Sus scrofa MAP4K4 (mitogen-activated protein kinase kinase kinase kinase 4)

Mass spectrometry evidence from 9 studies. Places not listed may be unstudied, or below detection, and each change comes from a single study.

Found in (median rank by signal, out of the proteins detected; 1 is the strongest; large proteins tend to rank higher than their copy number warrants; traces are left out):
• anterior pituitary cells	rank 910 of 6400 (1 study)
• granulosa cells	rank 1100 of 4300 (1 study)
• pancreatic ductal organoids	rank 2200 of 8300 (1 study)
• longissimus dorsi muscle	rank 1900 of 5100 (1 study)
• lung upper lobe	rank 1600 of 2900 (1 study)
• lung lower lobe	rank 1700 of 3200 (1 study)
• endometrium	rank 2300 of 5100 (1 study)
• lung	rank 3000 of 6100 (1 study)
• left ventricle	rank 2800 of 5000 (1 study)
• right atrium	rank 2900 of 5200 (1 study)
• left atrium	rank 2900 of 5200 (1 study)
• right ventricle	rank 2900 of 5000 (1 study)
• liver	rank 3700 of 5600 (1 study)

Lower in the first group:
• 6 months vs 0 months old, small-body Lijiang pigs, in longissimus dorsi muscle of small-body Lijiang pigs: 1.6x (n=3)